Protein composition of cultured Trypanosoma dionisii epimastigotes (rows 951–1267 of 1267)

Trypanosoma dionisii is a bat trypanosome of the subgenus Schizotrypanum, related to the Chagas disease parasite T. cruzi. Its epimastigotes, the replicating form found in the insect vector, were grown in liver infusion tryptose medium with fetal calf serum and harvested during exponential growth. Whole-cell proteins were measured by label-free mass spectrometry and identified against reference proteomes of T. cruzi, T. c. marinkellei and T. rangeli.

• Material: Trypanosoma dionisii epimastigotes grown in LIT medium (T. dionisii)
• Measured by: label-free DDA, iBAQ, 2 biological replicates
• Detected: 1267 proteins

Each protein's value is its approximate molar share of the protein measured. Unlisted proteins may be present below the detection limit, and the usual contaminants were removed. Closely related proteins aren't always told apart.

Symbol	Name	Amount (ppm)
MOQ_004466	Ubiquitin-activating enzyme e1, putative	16
TCDM_07100	Proteasome regulatory non-ATPase subunit 2	16
TCDM_02978	Uncharacterized protein	15
TCDM_03319	LsmAD domain-containing protein	15
MOQ_005674	Flagellar attachment zone protein 1 conserved domain-containing protein	15
TCDM_00356	Uncharacterized protein	15
MOQ_002445	Proteasome subunit beta	15
Tc00.1047053506529.508	Glucose-6-phosphate isomerase	15
MOQ_000615	Electron-transfer-flavoprotein, alpha polypeptide, putative	15
TCDM_03300	RNA-binding protein	15
Tc00.1047053504075.10	RNA uridylyltransferase	15
Tc00.1047053505183.84	Mitochondrial translocase subunit	15
TCDM_03482	Paraflagellar rod component	15
TCDM_00839	Mitochondrial carrier protein	15
Tc00.1047053506337.70	2-oxoglutarate dehydrogenase E1 component, putative	15
TCDM_10537	Uncharacterized protein	14
Tc00.1047053508693.180	Ankyrin, putative	14
Tc00.1047053508839.80	Amidase domain-containing protein	14
TCDM_03427	Casein kinase II	14
Tc00.1047053506833.60	UV excision repair RAD23-like protein, putative	14
Tc00.1047053511807.280	Uncharacterized protein	14
Tc00.1047053509049.40	Prefoldin subunit	14
TCDM_02064	C3H1-type domain-containing protein	14
TCDM_01121	Protein MEMO1	14
Tc00.1047053511353.10	Peptidylprolyl isomerase	14
TCDM_10708	CCR4-NOT transcription complex subunit 11	14
Tc00.1047053511211.20	Coatomer subunit gamma	14
MOQ_008276	Uncharacterized protein	14
TCDM_05157	Translation initiation factor	14
TCDM_05606	Leucyl-tRNA synthetase	14
TCDM_14313	Uncharacterized protein	14
Tc00.1047053508577.60	Uncharacterized protein	13
Tc00.1047053503395.30	Uncharacterized protein	13
MOQ_002495	Phosphomannomutase-like protein, putative	13
TCDM_06378	Leucine-rich repeat protein	13
MOQ_009704	Obg-like ATPase 1	13
TCDM_00707	Lanosterol 14-alpha-demethylase	13
Tc00.1047053509935.20	CSD domain-containing protein	13
Tc00.1047053507121.20	Trans-sialidase, putative	13
Tc00.1047053506791.50	DUF4139 domain-containing protein	13
Tc00.1047053510265.10	Quinone oxidoreductase, putative	13
TCDM_06403	Eukaryotic translation initiation factor	13
TCDM_00589	NGG1 interacting factor 3	13
TCDM_02008	ABC transporter	13
TCDM_09869	Choline/carnitine O-acyltransferase	13
Tc00.1047053511277.170	ATP-dependent zinc metallopeptidase, putative	13
Tc00.1047053504147.80	Mitochondrial intermediate peptidase, putative	13
TCDM_01612	Uncharacterized protein	13
TCDM_09445	Serine/threonine protein phosphatase type 5	13
Tc00.1047053508851.100	Peptidyl-prolyl cis-trans isomerase	13
TCDM_09870	Uncharacterized protein	13
Tc00.1047053511245.190	Large ribosomal subunit protein bL21m	13
Tc00.1047053508321.40	Tripartite attachment complex protein 102	13
Tc00.1047053506605.40	VWFA domain-containing protein	12
TCDM_03848	Uncharacterized protein	12
TCDM_01589	R27-2 protein	12
ptr2	Putative pteridine reductase 2	12
Tc00.1047053506649.70	Fructose-1,6-bisphosphatase, cytosolic, putative	12
MOQ_005813	NAD/FAD dependent dehydrogenase, putative	12
Tc00.1047053508177.70	Uncharacterized protein	12
TCDM_11736	Uncharacterized protein	12
Tc00.1047053506247.150	Thioesterase domain-containing protein	12
MOQ_001110	Adenine phosphoribosyltransferase, putative	12
MOQ_005506	COP-coated vesicle membrane protein gp25L	12
TCDM_09280	NAD(P)-dependent steroid dehydrogenase protein	12
TCDM_01945	Mercaptopyruvate sulfurtransferase	12
Tc00.1047053504125.60	Kinesin-like protein	12
MOQ_003003	Tryptophanyl-tRNA synthetase, putative	12
MOQ_003216	SAM domain-containing protein	12
Tc00.1047053511249.44	Vacuolar transporter chaperone, putative	12
Tc00.1047053510943.33	Fatty acyl CoA synthetase, putative	11
TCDM_08472	AMP-dependent synthetase/ligase domain-containing protein	11
Tc00.1047053508965.94	Zinc finger LSD1-type domain-containing protein	11
Tc00.1047053506123.40	Nucleolar RNA helicase II, putative	11
TCDM_01802	Cation-transporting ATPase	11
Tc00.1047053510347.50	J domain-containing protein	11
Tc00.1047053511319.20	FHA domain-containing protein	11
Tc00.1047053506779.20	Uncharacterized protein	11
Tc00.1047053509213.40	Kinetoplast DNA-associated protein	11
Tc00.1047053508717.30	Phosphoribosylpyrophosphate synthetase, putative	11
TCDM_13909	Peptidylprolyl isomerase	11
Tc00.1047053506709.30	MPN domain-containing protein	11
MOQ_007170	Dihydroorotate dehydrogenase (fumarate)	11
MOQ_000380	Aspartate aminotransferase, mitochondrial, putative	11
Tc00.1047053506829.90	Uncharacterized protein	11
MOQ_001205	5-3 exonuclease XRNA, putative	11
MOQ_008454	Stress-inducible protein STI1-like, putative	11
Tc00.1047053509065.90	DUF2817 domain-containing protein	11
Tc00.1047053504827.150	Uncharacterized protein	10
Tc00.1047053511517.37	Reticulon-like protein	10
Tc00.1047053510367.10	Dispersed gene family protein 1 (DGF-1), putative	10
Tc00.1047053458015.4	Uncharacterized protein	10
TCDM_02920	Immunodominant antigen	10
Tc00.1047053508209.150	ER membrane protein complex subunit 7 beta-sandwich domain-containing protein	10
Tc00.1047053511767.20	Dispersed gene family protein 1 (DGF-1), putative	10
TCDM_06371	RNA helicase	10
TCDM_13950	Glutathione peroxidase	10
TCDM_08288	Dipeptidyl-peptidase 8-like serine peptidase	10
TCDM_02151	Chaperonin HSP60/CNP60	10
TCDM_08492	BRCT domain-containing protein	10
MOQ_007669	Nuclear migration protein nudC	10
Tc00.1047053506513.100	ER membrane protein complex subunit 2	10
MOQ_004206	Nucleoporin	9.9
Tc00.1047053508041.60	Eukaryotic release factor 3, putative	9.9
Tc00.1047053507609.60	Myo-inositol-1-phosphate synthase, putative	9.8
TCDM_02084	CAS/CSE/importin domain protein	9.7
TCDM_02984	UBX domain-containing protein	9.7
TCDM_09818	Fe2OG dioxygenase domain-containing protein	9.7
Tc00.1047053509683.124	Thiamin pyrophosphokinase thiamin-binding domain-containing protein	9.7
TCDM_08356	Uncharacterized protein	9.6
Tc00.1047053504835.20	3-methylcrotonyl-CoA carboxylase, putative	9.5
Tc00.1047053506569.10	Ubiquitin hydrolase, putative	9.5
Tc00.1047053508265.10	Glutathione-S-transferase/glutaredoxin, putative	9.4
Tc00.1047053511391.200	Pitrilysin-like metalloprotease, putative	9.4
MOQ_009489	Flagellum attachment zone protein 3	9.4
Tc00.1047053507511.40	G5-interacting protein	9.3
Tc00.1047053506797.70	Lysophospholipase, putative	9.3
MOQ_008845	C2 domain-containing protein	9.3
TCDM_09928	Intraflagellar transport protein-like protein	9.3
TCDM_11672	Protein kinase	9.2
TCDM_04639	Major vault protein	9.1
Tc00.1047053427789.20	Uncharacterized protein	9.1
MOQ_006544	Guanine nucleotide-binding protein beta subunit-like protein	8.9
TCDM_02323	NTF2 domain-containing protein	8.9
Tc00.1047053506155.60	Aldehyde dehydrogenase	8.8
TCDM_01202	RNA-editing substrate-binding complex 6 protein domain-containing protein	8.8
TCDM_07264	Major vault protein	8.8
Tc00.1047053503861.10	Retrotransposon hot spot (RHS) protein, putative	8.7
TCDM_08257	Metal binding protein	8.4
Tc00.1047053509693.100	2-aminoethylphosphonate:pyruvateaminotransferase-like protein, putative	8.4
Srv2	Adenylyl cyclase-associated protein	8.4
TCDM_00513	Kinesin-like protein	8.4
MOQ_009309	Aldose 1-epimerase	8.3
TCDM_08956	Uncharacterized protein	8.3
MOQ_001354	Replication factor A, 51kDa subunit, putative	8.3
Tc00.1047053511231.69	Uncharacterized protein	8.2
TCDM_10116	CS domain-containing protein	8.2
Tc00.1047053511311.80	NAA35-like TPR repeats domain-containing protein	8.2
Tc00.1047053506855.310	Uncharacterized protein	8.1
MOQ_001392	Dipeptidyl-peptidase, putative	8.1
Tc00.1047053508547.30	Acyl-CoA dehydrogenase, mitochondrial, putative	8
Tc00.1047053511143.12	TRAF3-interacting protein 1	8
MOQ_003273	ATP-dependent DEAD/H RNA helicase	8
Tc00.1047053511727.140	Phenylalanyl-tRNA synthetase alpha chain, putative	8
Tc00.1047053509105.130	ATP-binding cassette protein, putative	7.9
TCDM_01859	Uncharacterized protein	7.9
MOQ_001423	Eukaryotic translation initiation factor 3 subunit E	7.9
Tc00.1047053507251.30	Transmembrane 9 superfamily member	7.8
Tc00.1047053506755.20	Paraflagellar rod component, putative	7.7
TCDM_02296	Malate dehydrogenase (Quinone)	7.6
Tc00.1047053506625.60	Inositol 5-phosphatase 1, putative	7.6
MOQ_005591	Chaperone DNAJ protein, putative	7.6
TCDM_06984	Peptidase M24 domain-containing protein	7.6
MOQ_006004	CTP synthase	7.6
TCDM_00596	Acidocalcisomal pyrophosphatase	7.6
TCDM_03177	Aldehyde dehydrogenase	7.6
Tc00.1047053508307.170	Ribosome assembly factor mrt4	7.6
TCDM_02411	UTP-glucose-1-phosphate uridylyltransferase 2	7.5
TCDM_06677	TOG domain-containing protein	7.5
Tc00.1047053507093.320	J domain-containing protein	7.5
Tc00.1047053503527.40	Mannosyltransferase	7.4
TCDM_04568	EF-hand domain-containing protein	7.4
TCDM_06345	C2H2-type domain-containing protein	7.2
NUP-1	NUP-1	7.1
TCDM_00881	Dynein intermediate chain	7
MOQ_004600	Uncharacterized protein	7
Tc00.1047053509937.180	Tyrosyl-tRNA synthetase, putative	7
pyr6-5	Orotidine 5'-phosphate decarboxylase	6.9
Tc00.1047053506327.30	SCD domain-containing protein	6.9
MOQ_009629	Translation initiation factor IF-2, putative	6.8
TCDM_00202	Chaperone DNAJ protein	6.8
Tc00.1047053511181.20	Thioredoxin domain-containing protein	6.7
Tc00.1047053508163.190	Dispersed gene family protein 1 (DGF-1), putative	6.6
TCDM_04715	G-actin binding protein	6.5
TCDM_02875	RNA-editing substrate-binding complex 6 protein domain-containing protein	6.4
Tc00.1047053504423.40	Mitotubule-associated protein Gb4, putative	6.3
MOQ_000759	Purine nucleoside phosphorylase	6.3
Tc00.1047053508153.750	MORN repeat-containing protein	6.2
TCDM_04007	Protein phosphatase	6.1
Tc00.1047053511283.220	Histone chaperone RTT106/FACT complex subunit SPT16-like middle domain-containing protein	6
MOQ_006720	T-complex protein 1 subunit delta	6
Tc00.1047053508443.60	Uncharacterized protein	6
MOQ_008945	Uncharacterized protein	5.9
TCDM_03263	Dynein assembly factor with WD repeat domains 1	5.9
Tc00.1047053510943.80	ABC transporter, putative	5.9
Tc00.1047053506481.20	Uncharacterized protein	5.9
Tc00.1047053418221.30	Uncharacterized protein	5.9
TCDM_05299	RING-type domain-containing protein	5.8
Tc00.1047053510353.10	Major vault protein	5.8
Tc00.1047053510629.420	Protein phosphatase 1, regulatory subunit, putative	5.8
Tc00.1047053510431.20	Uncharacterized protein	5.7
TCDM_12557	N-acetyltransferase domain-containing protein	5.7
Tc00.1047053506375.50	Dispersed gene family protein 1 (DGF-1), putative	5.5
TCDM_08578	Acetyl-CoA carboxylase	5.5
TCDM_08776	Heat shock protein 70	5.5
Tc00.1047053503855.40	Calpain-like cysteine peptidase, putative	5.5
Tc00.1047053485683.10	RNA-binding protein 42 (RNA-binding motif protein 42)	5.3
TCDM_08436	Peroxisome targeting signal 1 receptor	5.3
Tc00.1047053503841.10	Proteasome activator protein PA26, putative	5.3
TCDM_04267	Generic methyltransferase	5.3
TCDM_03439	Uncharacterized protein	5.2
TCDM_01500	Ubiquitin fusion degradation protein 2	5.2
TCDM_03997	Spliced leader RNA PSE-promoter transcription factor	5.2
MOQ_008608	NAD(P)-dependent oxidoreductase, putative	5.2
TCDM_02494	Serine-palmitoyl-CoA transferase	5.2
MOQ_001121	MIF4G domain-containing protein	5.1
TCDM_07483	RNA-editing substrate-binding complex 6 protein domain-containing protein	5.1
TCDM_02348	V-type proton ATPase subunit C	5.1
TOP2	DNA topoisomerase 2	5.1
Tc00.1047053511311.70	Non-specific serine/threonine protein kinase	5.1
TCDM_05816	DNA repair helicase and transcription factor protein	5.1
TCDM_06206	Fatty acyl CoA synthetase 2	5
Tc00.1047053506989.220	Band 7 domain-containing protein	5
MOQ_001053	Glutathione peroxidase	5
MOQ_006124	Prolyl oligopeptidase, putative,serine peptidase clan SC, family S9A, putative	5
Tc00.1047053508533.10	DUF7623 domain-containing protein	4.8
Tc00.1047053508995.40	Vesicle-fusing ATPase, putative	4.8
Tc00.1047053511527.70	Myosin heavy chain, putative	4.7
Tc00.1047053507517.50	Uncharacterized protein	4.7
TCDM_01439	Epsilon-adaptin	4.6
TCDM_00064	Non-canonical E2 ubiquitin-conjugating enzyme C-terminal domain-containing protein	4.6
Tc00.1047053510187.160	Developmentally regulated GTP-binding protein, putative	4.6
Tc00.1047053508307.80	RNA-editing substrate-binding complex 8 protein HEAT repeats domain-containing protein	4.6
Tc00.1047053504153.120	Frag1/DRAM/Sfk1 family	4.5
Tc00.1047053506405.10	Phosphomannomutase-like protein, putative	4.5
TCDM_02122	Kinesin	4.5
MOQ_001224	U-box domain-containing protein	4.5
TCDM_06652	Receptor-type adenylate cyclase	4.5
Tc00.1047053511391.180	Golgi/lysosome glycoprotein, putative	4.5
TCDM_00468	Uncharacterized protein	4.4
Tc00.1047053506851.20	Choline dehydrogenase, putative	4.4
Tc00.1047053511517.70	RNA-binding protein, putative	4.4
Tc00.1047053506401.380	Surface protease GP63, putative	4.4
TCDM_07553	Uncharacterized protein	4.2
MOQ_005598	NTF2 domain-containing protein	4.2
PAR2	Major paraflagellar rod protein	4.1
Tc00.1047053509767.120	GAF domain-containing protein	4.1
Tc00.1047053507541.20	Uncharacterized protein	4.1
Tc00.1047053509399.20	Metacaspase, putative	4.1
TCDM_09598	DUF7623 domain-containing protein	4.1
Tc00.1047053511837.70	Mitogen activated protein kinase, putative	4.1
TCDM_00671	EF-hand domain-containing protein	4
MOQ_006226	Mitochondrial SSU ribosomal protein	3.9
TCDM_09433	Endo-beta-N-acetylglucosaminidase	3.9
Tc00.1047053503995.50	Oligopeptidase B, putative	3.9
Tc00.1047053508613.30	Peroxisomal membrane protein 4, putative	3.8
MOQ_004134	Isovaleryl-coA dehydrogenase, putative	3.8
MOQ_008808	DNA-J protein, putative	3.8
Tc00.1047053507639.10	Poly-zinc finger protein 2, putative	3.7
TCDM_11609	Small GTP-binding protein Rab18	3.7
TCDM_05424	Immunodominant antigen	3.7
TCDM_08459	4-oxalocrotonate decarboxylase	3.6
Tc00.1047053507507.20	ADP-ribosylation factor GTPase activating protein 1, putative	3.5
Tc00.1047053506559.270	Sarcoplasmic reticulum glycoprotein, putative	3.5
TCDM_06420	Coatomer subunit gamma	3.5
MOQ_007588	Translation initiation factor, putative	3.5
TCDM_05191	Thioredoxin domain-containing protein	3.5
MOQ_004099	Calpain-like cysteine peptidase	3.5
Tc00.1047053506479.39	Serine/threonine protein phosphatase 2A regulatory subunit, putative	3.4
Tc00.1047053507615.70	Deoxyhypusine hydroxylase	3.4
Tc00.1047053511847.50	SURF1-like protein	3.4
TCDM_00153	Dihydroxyacetone kinase	3.4
TCDM_01902	Glucosamine-fructose-6-phosphate aminotransferase	3.4
TCDM_08466	Nitrate reductase	3.3
TCDM_14430	Thymidylate kinase-like domain-containing protein	3.3
Tc00.1047053507389.70	Peptidase, putative	3.3
Tc00.1047053508895.80	Intraflagellar transport protein component, putative	3.2
Tc00.1047053506585.70	Cytochrome P450 reductase C	3.2
Tc00.1047053509683.10	Uncharacterized protein	3.2
Tc00.1047053508153.120	Ubiquitinyl hydrolase 1	3.1
MOQ_003164	UDP-glucose:glycoprotein glucosyltransferase	3.1
Tc00.1047053508387.160	Phosphatidylinositol 4-phosphate 5-kinase	3.1
TCDM_00515	Sarcoplasmic reticulum glycoprotein	3
MOQ_002315	Dynein heavy chain, putative	3
Tc00.1047053511441.10	Calpain cysteine peptidase, putative	3
TCDM_02894	Uncharacterized protein	2.8
MOQ_001005	CCR4-NOT transcription complex subunit 1	2.7
Tc00.1047053507711.200	Uncharacterized protein	2.6
TCDM_06372	Threonylcarbamoyl-AMP synthase	2.6
TCDM_07956	CHAT domain-containing protein	2.6
TCDM_08331	ABC transporter	2.5
TCDM_11532	C3H1-type domain-containing protein	2.5
TCDM_14025	Phosphoglucomutase	2.5
TCDM_05569	DNA-directed RNA polymerase subunit beta	2.4
TCDM_04857	Multidrug resistance protein E	2.4
Tc00.1047053510515.60	Cytosolic leucyl aminopeptidase, putative	2.4
MOQ_004911	Elongation factor Tu, putative	2.4
TCDM_10966	Retrotransposon hot spot (RHS) protein	2.4
Tc00.1047053503855.30	Adenylosuccinate lyase	2.4
Tc00.1047053510797.30	EF-hand domain-containing family member C2	2.3
MOQ_008321	Paraflagellar rod component	2.3
Tc00.1047053506401.170	Calcium-transporting ATPase	2.2
Tc00.1047053507297.20	Cysteinyl-tRNA synthetase, putative	2.2
Tc00.1047053503509.10	Uncharacterized protein	2.2
TCDM_05107	Uncharacterized protein	2.2
TCDM_07998	Uncharacterized protein	2.2
Tc00.1047053509013.10	Calpain-like cysteine peptidase, putative	2.1
TCDM_07947	Uncharacterized protein	2.1
TCDM_03362	Importin 1	2
Tc00.1047053506543.100	Uncharacterized protein	2
TCDM_03823	Uncharacterized protein	1.9
Tc00.1047053506195.210	Uncharacterized protein	1.9
TCDM_13464	Retrotransposon hot spot (RHS) protein	1.8
TCDM_11084	Ribosome production factor 2 homolog	1.8
Tc00.1047053508809.40	Uncharacterized protein	1.5
Tc00.1047053506297.290	Protein transport protein sec31, putative	1.5
TCDM_00363	ATP-dependent DEAD/H RNA helicase	1.5
MOQ_006580	2-oxoglutarate dehydrogenase E1 component, putative	1.4
TCDM_08833	ODAD1 central coiled coil region domain-containing protein	1.4
RPIIls	DNA-directed RNA polymerase subunit	1.4
Tc00.1047053506195.190	IFT81 calponin homology domain-containing protein	1.2
MOQ_002229	Pitrilysin-like metalloprotease, putative,metallo-peptidase, Clan ME, Family M16C, putative	1.2
Tc00.1047053506241.60	Kinesin, putative	1.1
Tc00.1047053508837.80	Clu domain-containing protein	0.91
Tc00.1047053504827.21	PH domain-containing protein	0.83
Tc00.1047053503631.9	Uncharacterized protein	0.78
TCDM_05259	Pumilio/PUF RNA binding protein 2	0.69